Homo sapiens LY86, Lymphocyte antigen 86

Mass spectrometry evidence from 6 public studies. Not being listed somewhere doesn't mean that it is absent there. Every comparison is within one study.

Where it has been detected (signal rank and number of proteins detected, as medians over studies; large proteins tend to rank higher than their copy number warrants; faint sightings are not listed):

circulating osteoprogenitor cells; #1200 of 2900 (1 study)
cerebrospinal fluid; #980 of 1400 (2 studies, 870 to 1100)
iPSC-derived macrophages; #3900 of 9100 (1 study)
AML blasts; #3000 of 5000 (1 study)

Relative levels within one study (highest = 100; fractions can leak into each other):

COG-LL-402h cells 100, 380 cells 98, P30-OHKUBO cells 87, Kasumi-10 cells 85, down to A3 cells 17